glutamine--tRNA ligase (glnS), Vibrio parahaemolyticus

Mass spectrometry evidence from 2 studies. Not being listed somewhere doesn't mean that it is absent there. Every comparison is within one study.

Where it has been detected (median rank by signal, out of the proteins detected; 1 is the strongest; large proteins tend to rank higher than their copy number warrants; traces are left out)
• biofilm — rank 140 of 1600 (1 study)
• cultured cells — rank 200 of 2200 (1 study)

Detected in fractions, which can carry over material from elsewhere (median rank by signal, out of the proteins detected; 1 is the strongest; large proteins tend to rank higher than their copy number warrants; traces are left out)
• cultured cells, culture medium — rank 290 of 1200 (1 study)